Human iPSC-derived NGN2-induced neurons: last versus first time point of differentiation (1 to 240 of 480)

Human induced pluripotent stem cells were turned into glutamatergic neurons by forced expression of the proneural transcription factor neurogenin-2 (NGN2) and sampled across a differentiation time course. This comparison sets the last sampled time point against the first, when the cells are still close to the stem-cell state. The exact days of sampling are not stated.

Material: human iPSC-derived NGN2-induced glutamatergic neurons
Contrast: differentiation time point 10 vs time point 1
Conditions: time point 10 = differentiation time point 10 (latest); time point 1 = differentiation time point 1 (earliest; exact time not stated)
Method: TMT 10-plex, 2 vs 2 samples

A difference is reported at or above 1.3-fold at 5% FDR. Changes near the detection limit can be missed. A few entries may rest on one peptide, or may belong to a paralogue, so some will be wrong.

Of 4197 proteins tested, 259 were higher and 221 lower in “time point 10” than in “time point 1”.

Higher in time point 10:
Biglycan (BGN) [P21810]: 95x, 2/2 agree, q=0.001; Peripherin (PRPH) [P41219]: 39x, 2/2 agree, q=0.004; Neurofilament light polypeptide (NEFL) [P07196]: 32x, 2/2 agree, q=0.002; Neural cell adhesion molecule 1 (NCAM1) [P13591]: 29x, 2/2 agree, q=0.003; Extracellular sulfatase Sulf-2 (SULF2) [Q8IWU5]: 27x, 2/2 agree, q=0.005; Complexin-2 (CPLX2) [Q6PUV4]: 26x, 2/2 agree, q=0.006; Tenascin (TNC) [P24821]: 23x, 2/2 agree, q=0.005; Neurogranin (NRGN) [Q92686]: 22x, 2/2 agree, q=0.005; Neuroserpin (SERPINI1) [Q99574]: 20x, 2/2 agree, q=0.007; Alpha-internexin (INA) [Q16352]: 18x, 2/2 agree, q=0.001.
CB1 cannabinoid receptor-interacting protein 1 (CNRIP1) [Q96F85]: 17x, 2/2 agree, q=0.008; Catalase (CAT) [P04040]: 17x, 2/2 agree, q=0.003; Neurofilament medium polypeptide (NEFM) [P07197]: 17x, 2/2 agree, q=0.002; Betaine--homocysteine S-methyltransferase 1 (BHMT) [Q93088]: 16x, 2/2 agree, q=0.005; ELAV-like protein 3 (ELAVL3) [Q14576]: 16x, 2/2 agree, q=0.006; Chromogranin-A (CHGA) [P10645]: 16x, 2/2 agree, q=0.004; Hyaluronan and proteoglycan link protein 1 (HAPLN1) [P10915]: 16x, 2/2 agree, q=0.02; Protein S100-A6 (S100A6) [P06703]: 15x, 2/2 agree, q=0.005; Hippocalcin-like protein 1 (HPCAL1) [P37235]: 15x, 2/2 agree, q=0.009; Protein NDRG1 (NDRG1) [Q92597]: 15x, 2/2 agree, q=0.01.
Transgelin-3 (TAGLN3) [Q9UI15]: 14x, 2/2 agree, q=0.002; Neuronal migration protein doublecortin (DCX) [O43602]: 14x, 2/2 agree, q=0.006; Secretogranin-3 (SCG3) [Q8WXD2]: 14x, 2/2 agree, q=0.006; Carboxypeptidase E (CPE) [P16870]: 13x, 2/2 agree, q=0.005; Cysteine and glycine-rich protein 1 (CSRP1) [P21291]: 12x, 2/2 agree, q=0.003; Histone-lysine N-methyltransferase SETD7 (SETD7) [Q8WTS6]: 12x, 2/2 agree, q=0.01; Midkine (MDK) [P21741]: 11x, 2/2 agree, q=0.005; Dihydropyrimidinase-related protein 5 (DPYSL5) [Q9BPU6]: 11x, 2/2 agree, q=0.005; FERM and PDZ domain-containing protein 1 (FRMPD1) [Q5SYB0]: 11x, 2/2 agree, q=0.006; Dihydropyrimidinase-related protein 4 (DPYSL4) [O14531]: 10x, 2/2 agree, q=0.006.
GDNF family receptor alpha-1 (GFRA1) [P56159]: 10x, 2/2 agree, q=0.01; Tubulin beta-3 chain (TUBB3) [Q13509]: 9.8x, 2/2 agree, q=0.002; Sodium/potassium-transporting ATPase subunit alpha-3 (ATP1A3) [P13637]: 9.6x, 2/2 agree, q=0.005; Major vault protein (MVP) [Q14764]: 9.3x, 2/2 agree, q=0.009; Beta-soluble NSF attachment protein (NAPB) [Q9H115]: 9.2x, 2/2 agree, q=0.02; Golgi-associated plant pathogenesis-related protein 1 (GLIPR2) [Q9H4G4]: 9x, 2/2 agree, q=0.009; Inhibin beta E chain (INHBE) [P58166]: 8.4x, 2/2 agree, q=0.01; Procathepsin L (CTSL) [P07711]: 8.4x, 2/2 agree, q=0.01; Paralemmin-1 (PALM) [O75781]: 8.2x, 2/2 agree, q=0.02; Microtubule-associated protein 2 (MAP2) [P11137]: 7.9x, 2/2 agree, q=0.003.
Neurogenin-2 (NEUROG2) [Q9H2A3]: 7.8x, 2/2 agree, q=0.009; Protein S100-A16 (S100A16) [Q96FQ6]: 7.8x, 2/2 agree, q=0.02; Cysteine-rich protein 1 (CRIP1) [P50238]: 7.6x, 2/2 agree, q=0.009; Protein S100-A13 (S100A13) [Q99584]: 7.5x, 2/2 agree, q=0.005; NAD(P) transhydrogenase, mitochondrial (NNT) [Q13423]: 7x, 2/2 agree, q=0.01; Gamma-synuclein (SNCG) [O76070]: 7x, 2/2 agree, q=0.009; TSC22 domain family protein 3 (TSC22D3) [Q99576]: 7x, 2/2 agree, q=0.02; Death-associated protein 1 (DAP) [P51397]: 7x, 2/2 agree, q=0.005; TSC22 domain family protein 4 (TSC22D4) [Q9Y3Q8]: 6.9x, 2/2 agree, q=0.01; ELAV-like protein 2 (ELAVL2) [Q12926]: 6.6x, 2/2 agree, q=0.009.
Gamma-glutamyl hydrolase (GGH) [Q92820]: 6.6x, 2/2 agree, q=0.004; N-acetylglucosamine-6-sulfatase (GNS) [P15586]: 6.5x, 2/2 agree, q=0.005; N-acetylglucosamine-1-phosphotransferase subunit gamma (GNPTG) [Q9UJJ9]: 6.5x, 2/2 agree, q=0.02; Uroporphyrinogen-III synthase (Mgu) [P10746]: 6.4x, 2/2 agree, q=0.02; Coiled-coil domain-containing protein 50 (CCDC50) [Q8IVM0]: 6.4x, 2/2 agree, q=0.009; Glycine amidinotransferase, mitochondrial (GATM) [P50440]: 6.3x, 2/2 agree, q=0.005; Tropomodulin-2 (TMOD2) [Q9NZR1]: 6.2x, 2/2 agree, q=0.01; Neuronal pentraxin-2 (NPTX2) [P47972]: 6.2x, 2/2 agree, q=0.009; Annexin A4 (ANXA4) [P09525]: 6.1x, 2/2 agree, q=0.009; Phosphatidylinositol 3,4,5-trisphosphate-dependent Rac exchanger 1 protein (PREX1) [Q8TCU6]: 6.1x, 2/2 agree, q=0.03.
Hydroxyacylglutathione hydrolase, mitochondrial (HAGH) [Q16775]: 6.1x, 2/2 agree, q=0.02; Serine protease HTRA2, mitochondrial (HTRA2) [O43464]: 6x, 2/2 agree, q=0.02; Protein RUFY3 (RUFY3) [Q7L099]: 5.9x, 2/2 agree, q=0.01; Acylphosphatase-1 (ACYP1) [P07311]: 5.9x, 2/2 agree, q=0.01; Protein S100-A11 (S100A11) [P31949]: 5.8x, 2/2 agree, q=0.005; Gelsolin (GSN) [P06396]: 5.8x, 2/2 agree, q=0.004; Thymosin beta-15A (TMSB15A) [P0CG34]: 5.7x, 2/2 agree, q=0.02; PDZ and LIM domain protein 4 (PDLIM4) [P50479]: 5.7x, 2/2 agree, q=0.01; Arylsulfatase A (ARSA) [P15289]: 5.6x, 2/2 agree, q=0.03; SWI/SNF-related matrix-associated actin-dependent regulator of chromatin subfamily A member 2 (SMARCA2) [P51531]: 5.6x, 2/2 agree, q=0.02.
Isocitrate dehydrogenase [NADP], mitochondrial (IDH2) [P48735]: 5.6x, 2/2 agree, q=0.006; Cathepsin B (CTSB) [P07858]: 5.5x, 2/2 agree, q=0.01; N(4)-(beta-N-acetylglucosaminyl)-L-asparaginase (AGA) [P20933]: 5.5x, 2/2 agree, q=0.02; Homer protein homolog 3 (HOMER3) [Q9NSC5]: 5.5x, 2/2 agree, q=0.02; Apoptotic protease-activating factor 1 (APAF1) [O14727]: 5.3x, 2/2 agree, q=0.03; Pleiotrophin (PTN) [P21246]: 5.3x, 2/2 agree, q=0.04; Dihydropyrimidinase-related protein 1 (CRMP1) [Q14194]: 5.2x, 2/2 agree, q=0.004; Microtubule-associated protein 1 light chain 3 beta 2 (MAP1LC3B2) [A6NCE7]: 5.2x, 2/2 agree, q=0.01; Kinetochore protein Spc24 (SPC24) [Q8NBT2]: 5.1x, 2/2 agree, q=0.04; Carnitine O-acetyltransferase (CRAT) [P43155]: 5x, 2/2 agree, q=0.02.
EPM2A-interacting protein 1 (EPM2AIP1) [Q7L775]: 5x, 2/2 agree, q=0.04; Neudesin (NENF) [Q9UMX5]: 5x, 2/2 agree, q=0.02; Profilin-2 (PFN2) [P35080]: 5x, 2/2 agree, q=0.007; Cx9C motif-containing protein 4 (CMC4) [P56277]: 4.9x, 2/2 agree, q=0.04; Peptidyl-prolyl cis-trans isomerase FKBP5 (FKBP5) [Q13451]: 4.9x, 2/2 agree, q=0.005; Lysosomal alpha-glucosidase (GAA) [P10253]: 4.9x, 2/2 agree, q=0.009; Retinol-binding protein 1 (RBP1) [P09455]: 4.9x, 2/2 agree, q=0.01; Optineurin (OPTN) [Q96CV9]: 4.8x, 2/2 agree, q=0.04; Calpain-5 (CAPN5) [O15484]: 4.8x, 2/2 agree, q=0.03; Lysosome membrane protein 2 (SCARB2) [Q14108]: 4.8x, 2/2 agree, q=0.01.
Intraflagellar transport protein 25 homolog (IFT25) [Q9Y547]: 4.8x, 2/2 agree, q=0.03; Guanine nucleotide-binding protein G(o) subunit alpha (GNAO1) [P09471]: 4.8x, 2/2 agree, q=0.01; Secernin-1 (SCRN1) [Q12765]: 4.8x, 2/2 agree, q=0.005; Ketosamine-3-kinase (FN3KRP) [Q9HA64]: 4.7x, 2/2 agree, q=0.02; GEM-interacting protein (GMIP) [Q9P107]: 4.7x, 2/2 agree, q=0.04; Integrin alpha-7 (ITGA7) [Q13683]: 4.7x, 2/2 agree, q=0.03; Core-binding factor subunit beta (CBFB) [Q13951]: 4.7x, 2/2 agree, q=0.02; Fibulin-1 (FBLN1) [P23142]: 4.6x, 2/2 agree, q=0.01; Clusterin (CLU) [P10909]: 4.6x, 2/2 agree, q=0.03; Contactin-1 (CNTN1) [Q12860]: 4.6x, 2/2 agree, q=0.02.
V-type proton ATPase 116 kDa subunit a 1 (ATP6V0A1) [Q93050]: 4.6x, 2/2 agree, q=0.02; Heat shock 70 kDa protein 4L (HSPA4L) [O95757]: 4.6x, 2/2 agree, q=0.02; Oxysterol-binding protein-related protein 8 (OSBPL8) [Q9BZF1]: 4.5x, 2/2 agree, q=0.04; Microtubule-associated protein 1A (MAP1A) [P78559]: 4.5x, 2/2 agree, q=0.009; Adenylyl cyclase-associated protein 2 (CAP2) [P40123]: 4.4x, 2/2 agree, q=0.02; Microtubule-associated protein 1B (MAP1B) [P46821]: 4.4x, 2/2 agree, q=0.004; Arylsulfatase B (ARSB) [P15848]: 4.4x, 2/2 agree, q=0.03; Argininosuccinate synthase (ASS1) [P00966]: 4.3x, 2/2 agree, q=0.005; Sorting nexin-30 (SNX30) [Q5VWJ9]: 4.2x, 2/2 agree, q=0.04; Guanylate kinase (GUK1) [Q16774]: 4.2x, 2/2 agree, q=0.04.
Spectrin beta chain, non-erythrocytic 2 (SPTBN2) [O15020]: 4.2x, 2/2 agree, q=0.01; BLOC-1-related complex subunit 7 (BORCS7) [Q96B45]: 4.2x, 2/2 agree, q=0.05; Protein transport protein Sec61 subunit gamma (SEC61G) [P60059]: 4.1x, 2/2 agree, q=0.04; Bis(monoacylglycero)phosphate synthase CLN5 (CLN5) [O75503]: 4.1x, 2/2 agree, q=0.02; Choline transporter-like protein 2 (SLC44A2) [Q8IWA5]: 4.1x, 2/2 agree, q=0.02; Ganglioside-induced differentiation-associated protein 1 (GDAP1) [Q8TB36]: 4.1x, 2/2 agree, q=0.02; Clathrin light chain B (CLTB) [P09497]: 4.1x, 2/2 agree, q=0.02; Adenylate kinase isoenzyme 1 (AK1) [P00568]: 4.1x, 2/2 agree, q=0.01; Neurabin-2 (PPP1R9B) [Q96SB3]: 4x, 2/2 agree, q=0.04; Protein XRP2 (RP2) [O75695]: 4x, 2/2 agree, q=0.02.

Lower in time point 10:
Secreted frizzled-related protein 2 (SFRP2) [Q96HF1]: 20x, 2/2 agree, q=0.007; POU domain, class 5, transcription factor 1 (POU5F1) [Q01860]: 18x, 2/2 agree, q=0.005; Visinin-like protein 1 (VSNL1) [P62760]: 17x, 2/2 agree, q=0.009; LINE-1 type transposase domain-containing protein 1 (L1TD1) [Q5T7N2]: 11x, 2/2 agree, q=0.003; Hydroxymethylglutaryl-CoA synthase, cytoplasmic (HMGCS1) [Q01581]: 11x, 2/2 agree, q=0.003; Developmental pluripotency-associated protein 4 (DPPA4) [Q7L190]: 11x, 2/2 agree, q=0.003; Mid1-interacting protein 1 (MID1IP1) [Q9NPA3]: 8.9x, 2/2 agree, q=0.01; High mobility group nucleosome-binding domain-containing protein 3 (HMGN3) [Q15651]: 8.9x, 2/2 agree, q=0.03; Claudin-6 (CLDN6) [P56747]: 8x, 2/2 agree, q=0.006; Thy-1 membrane glycoprotein (THY1) [P04216]: 8x, 2/2 agree, q=0.02; Ferritin light chain (FTL) [P02792]: 7.9x, 2/2 agree, q=0.02; Apoptosis-associated speck-like protein containing a CARD (PYCARD) [Q9ULZ3]: 7x, 2/2 agree, q=0.02; DNA (cytosine-5)-methyltransferase 3B (DNMT3B) [Q9UBC3]: 7x, 2/2 agree, q=0.004; rRNA-processing protein FCF1 homolog (FCF1) [Q9Y324]: 6.9x, 2/2 agree, q=0.02; WASH complex subunit 4 (WASHC4) [Q2M389]: 6.8x, 2/2 agree, q=0.009; Transcription factor SOX-2 (SOX2) [P48431]: 6.4x, 2/2 agree, q=0.008; 28S rRNA (uridine-N(3))-methyltransferase (SPOUT1) [Q5T280]: 6.1x, 2/2 agree, q=0.03; Peroxisome proliferator-activated receptor delta (PPARD) [Q03181]: 6x, 2/2 agree, q=0.006; Midasin (MDN1) [Q9NU22]: 5.6x, 2/2 agree, q=0.004; Small ribosomal subunit protein eS28 (RPS28) [P62857]: 5.4x, 2/2 agree, q=0.009; Solute carrier family 2, facilitated glucose transporter member 1 (SLC2A1) [P11166]: 5.2x, 2/2 agree, q=0.01.
Podocalyxin (PODXL) [O00592]: 5.2x, 2/2 agree, q=0.005; Lipolysis-stimulated lipoprotein receptor (LSR) [Q86X29]: 5x, 2/2 agree, q=0.02; Nucleolar RNA helicase 2 (DDX21) [Q9NR30]: 5x, 2/2 agree, q=0.004; ADP-ribosylation factor 3 (ARF3) [P61204]: 5x, 2/2 agree, q=0.02; RNA-binding protein PNO1 (PNO1) [Q9NRX1]: 4.9x, 2/2 agree, q=0.02; Fatty acid synthase (FASN) [P49327]: 4.9x, 2/2 agree, q=0.006; Probable ATP-dependent RNA helicase DDX47 (DDX47) [Q9H0S4]: 4.8x, 2/2 agree, q=0.02; Zinc finger protein 281 (ZNF281) [Q9Y2X9]: 4.7x, 2/2 agree, q=0.04; Cytochrome P450 2S1 (CYP2S1) [Q96SQ9]: 4.6x, 2/2 agree, q=0.03; Sal-like protein 2 (SALL2) [Q9Y467]: 4.5x, 2/2 agree, q=0.01; Glutamine--fructose-6-phosphate aminotransferase [isomerizing] 2 (GFPT2) [O94808]: 4.4x, 2/2 agree, q=0.02; Cell division cycle protein 20 homolog (CDC20) [Q12834]: 4.4x, 2/2 agree, q=0.04; Sorbitol dehydrogenase (SORD) [Q00796]: 4.4x, 2/2 agree, q=0.02; Ecto-ADP-ribosyltransferase 4 (ART4) [Q93070]: 4.3x, 2/2 agree, q=0.01; Lymphoid-specific helicase (HELLS) [Q9NRZ9]: 4.3x, 2/2 agree, q=0.02; Dimethyladenosine transferase (DIMT1) [Q9UNQ2]: 4.2x, 2/2 agree, q=0.04; RNA-binding protein NOB1 (NOB1) [Q9ULX3]: 4.2x, 2/2 agree, q=0.02; Sodium-coupled neutral amino acid symporter 2 (SLC38A2) [Q96QD8]: 4.2x, 2/2 agree, q=0.03; Trafficking protein particle complex subunit 5 (TRAPPC5) [Q8IUR0]: 4.2x, 2/2 agree, q=0.05; Protein-lysine N-trimethyltransferase SMYD5 (SMYD5) [Q6GMV2]: 4.1x, 2/2 agree, q=0.04; Probable ATP-dependent RNA helicase DDX52 (DDX52) [Q9Y2R4]: 4x, 2/2 agree, q=0.03.
Ensconsin (MAP7) [Q14244]: 4x, 2/2 agree, q=0.01; FYVE, RhoGEF and PH domain-containing protein 2 (FGD2) [Q7Z6J4]: 4x, 2/2 agree, q=0.02; Prothymosin alpha (PTMA) [P06454]: 4x, 2/2 agree, q=0.01; Putative RNA-binding protein Luc7-like 1 (LUC7L) [Q9NQ29]: 3.9x, 2/2 agree, q=0.01; Heat shock factor-binding protein 1 (HSBP1) [O75506]: 3.8x, 2/2 agree, q=0.02; Transcription factor BTF3 (BTF3) [P20290]: 3.8x, 2/2 agree, q=0.01; PCNA-associated factor (PCLAF) [Q15004]: 3.7x, 2/2 agree, q=0.05; Small ribosomal subunit protein eS19 (RPS19) [P39019]: 3.7x, 2/2 agree, q=0.006; Histone H1.3 (H1-3) [P16402]: 3.7x, 2/2 agree, q=0.009; Ribosomal protein uL30-like (RPL7L1) [Q6DKI1]: 3.7x, 2/2 agree, q=0.02; Small EDRK-rich factor 2 (SERF2) [P84101]: 3.7x, 2/2 agree, q=0.02; Equilibrative nucleoside transporter 1 (SLC29A1) [Q99808]: 3.7x, 2/2 agree, q=0.04; DNA-directed RNA polymerase II subunit RPB7 (POLR2G) [P62487]: 3.7x, 2/2 agree, q=0.04; U3 small nucleolar RNA-associated protein 18 homolog (UTP18) [Q9Y5J1]: 3.7x, 2/2 agree, q=0.04; WD repeat-containing protein 75 (WDR75) [Q8IWA0]: 3.7x, 2/2 agree, q=0.04; Nucleolar protein 16 (NOP16) [Q9Y3C1]: 3.6x, 2/2 agree, q=0.02; Fructose-bisphosphate aldolase C (ALDOC) [P09972]: 3.6x, 2/2 agree, q=0.01; Junctional adhesion molecule A (F11R) [Q9Y624]: 3.6x, 2/2 agree, q=0.03; Hsp70-binding protein 1 (HSPBP1) [Q9NZL4]: 3.6x, 2/2 agree, q=0.03; Mitochondrial import inner membrane translocase subunit Tim8 B (TIMM8B) [Q9Y5J9]: 3.6x, 2/2 agree, q=0.03; Cold shock domain-containing protein E1 (CSDE1) [O75534]: 3.6x, 2/2 agree, q=0.009.
Mortality factor 4-like protein 1 (MORF4L1) [Q9UBU8]: 3.6x, 2/2 agree, q=0.04; Protein RCC2 (RCC2) [Q9P258]: 3.6x, 2/2 agree, q=0.01; Leydig cell tumor 10 kDa protein homolog (C19orf53) [Q9UNZ5]: 3.6x, 2/2 agree, q=0.03; Protein HGH1 homolog (HGH1) [Q9BTY7]: 3.6x, 2/2 agree, q=0.05; Small ribosomal subunit protein eS10 (RPS10) [P46783]: 3.5x, 2/2 agree, q=0.02; WD repeat-containing protein 74 (WDR74) [Q6RFH5]: 3.5x, 2/2 agree, q=0.04; U3 small nucleolar RNA-associated protein 25 homolog (UTP25) [Q68CQ4]: 3.5x, 2/2 agree, q=0.05; Cytochrome c oxidase subunit NDUFA4 (NDUFA4) [O00483]: 3.5x, 2/2 agree, q=0.03; tRNA (guanine(26)-N(2))-dimethyltransferase (TRMT1) [Q9NXH9]: 3.5x, 2/2 agree, q=0.03; DDB1- and CUL4-associated factor 13 (DCAF13) [Q9NV06]: 3.4x, 2/2 agree, q=0.02; Cell division cycle-associated 7-like protein (CDCA7L) [Q96GN5]: 3.4x, 2/2 agree, q=0.04; Cell growth-regulating nucleolar protein (LYAR) [Q9NX58]: 3.4x, 2/2 agree, q=0.02; Epithelial cell adhesion molecule (EPCAM) [P16422]: 3.4x, 2/2 agree, q=0.03; Serine/threonine-protein kinase Chk1 (CHEK1) [O14757]: 3.4x, 2/2 agree, q=0.03; Sal-like protein 4 (SALL4) [Q9UJQ4]: 3.4x, 2/2 agree, q=0.05; Epithelial splicing regulatory protein 1 (ESRP1) [Q6NXG1]: 3.4x, 2/2 agree, q=0.02; Guanine nucleotide-binding protein-like 3 (GNL3) [Q9BVP2]: 3.3x, 2/2 agree, q=0.01; Ribosomal RNA small subunit methyltransferase NEP1 (EMG1) [Q92979]: 3.3x, 2/2 agree, q=0.05; Kunitz-type protease inhibitor 2 (SPINT2) [O43291]: 3.3x, 2/2 agree, q=0.04; 28S rRNA (cytosine(4447)-C(5))-methyltransferase (NOP2) [P46087]: 3.2x, 2/2 agree, q=0.02; PIN2/TERF1-interacting telomerase inhibitor 1 (PINX1) [Q96BK5]: 3.2x, 2/2 agree, q=0.05.
Small ribosomal subunit protein uS8 (RPS15A) [P62244]: 3.2x, 2/2 agree, q=0.01; Alpha-aminoadipic semialdehyde synthase, mitochondrial (AASS) [Q9UDR5]: 3.2x, 2/2 agree, q=0.009; Gap junction alpha-1 protein (GJA1) [P17302]: 3.1x, 2/2 agree, q=0.02; Elongation factor 2 (EEF2) [P13639]: 3.1x, 2/2 agree, q=0.009; RRP15-like protein (RRP15) [Q9Y3B9]: 3.1x, 2/2 agree, q=0.02; Small ribosomal subunit protein uS4 (RPS9) [P46781]: 3.1x, 2/2 agree, q=0.01; Myb-binding protein 1A (MYBBP1A) [Q9BQG0]: 3.1x, 2/2 agree, q=0.02; Deoxynucleoside triphosphate triphosphohydrolase SAMHD1 (SAMHD1) [Q9Y3Z3]: 3.1x, 2/2 agree, q=0.03; Small ribosomal subunit protein uS3 (RPS3) [P23396]: 3x, 2/2 agree, q=0.01; MKI67 FHA domain-interacting nucleolar phosphoprotein (NIFK) [Q9BYG3]: 3x, 2/2 agree, q=0.03; Pre-rRNA-processing protein TSR1 homolog (TSR1) [Q2NL82]: 3x, 2/2 agree, q=0.03; Ribosomal L1 domain-containing protein 1 (RSL1D1) [O76021]: 3x, 2/2 agree, q=0.01; H/ACA ribonucleoprotein complex subunit 2 (NHP2) [Q9NX24]: 3x, 2/2 agree, q=0.05; Ribosome biogenesis protein NOP53 (NOP53) [Q9NZM5]: 3x, 2/2 agree, q=0.04; PRKC apoptosis WT1 regulator protein (PAWR) [Q96IZ0]: 3x, 2/2 agree, q=0.02; pre-rRNA 2'-O-ribose RNA methyltransferase FTSJ3 (FTSJ3) [Q8IY81]: 3x, 2/2 agree, q=0.02; Diphthine--ammonia ligase (DPH6) [Q7L8W6]: 3x, 2/2 agree, q=0.04; Cystathionine beta-synthase-like protein (CBS) [P0DN79]: 3x, 2/2 agree, q=0.01; S-adenosylmethionine synthase isoform type-2 (MAT2A) [P31153]: 2.9x, 2/2 agree, q=0.01; Periodic tryptophan protein 2 homolog (PWP2) [Q15269]: 2.9x, 2/2 agree, q=0.04; Nucleolar protein 11 (NOL11) [Q9H8H0]: 2.9x, 2/2 agree, q=0.04.
ATP-binding cassette sub-family F member 2 (ABCF2) [Q9UG63]: 2.9x, 2/2 agree, q=0.04; Carbonyl reductase [NADPH] 1 (CBR1) [P16152]: 2.9x, 2/2 agree, q=0.02; Y-box-binding protein 1 (YBX1) [P67809]: 2.9x, 2/2 agree, q=0.01; Small ribosomal subunit protein eS4, X isoform (RPS4X) [P62701]: 2.9x, 2/2 agree, q=0.009; Sequestosome-1 (SQSTM1) [Q13501]: 2.9x, 2/2 agree, q=0.05; Bystin (BYSL) [Q13895]: 2.9x, 2/2 agree, q=0.02; Ribosome biogenesis protein BRX1 homolog (BRIX1) [Q8TDN6]: 2.9x, 2/2 agree, q=0.02; Small ribosomal subunit protein uS15 (RPS13) [P62277]: 2.9x, 2/2 agree, q=0.01; Small ribosomal subunit protein RACK1 (RACK1) [P63244]: 2.8x, 2/2 agree, q=0.01; Histone H4 (H4C1) [P62805]: 2.8x, 2/2 agree, q=0.01; Developmentally-regulated GTP-binding protein 1 (DRG1) [Q9Y295]: 2.8x, 2/2 agree, q=0.02; Importin-7 (IPO7) [O95373]: 2.8x, 2/2 agree, q=0.05; Pescadillo homolog (PES1) [O00541]: 2.8x, 2/2 agree, q=0.02; Lysine-rich nucleolar protein 1 (KNOP1) [Q1ED39]: 2.8x, 2/2 agree, q=0.03; CD9 antigen (CD9) [P21926]: 2.8x, 2/2 agree, q=0.05.

Stem-cell proteins such as POU5F1 (OCT4), SOX2, DPPA4, L1TD1 and DNMT3B fall, while neurofilaments, alpha-internexin, doublecortin, NCAM1 and secretory-granule proteins (chromogranin A, secretogranin-3, carboxypeptidase E) rise. Peripherin, usually associated with peripheral neurons, is among the strongest increases. Ribosomal and nucleolar proteins tend to decline, as expected when dividing cells become post-mitotic neurons.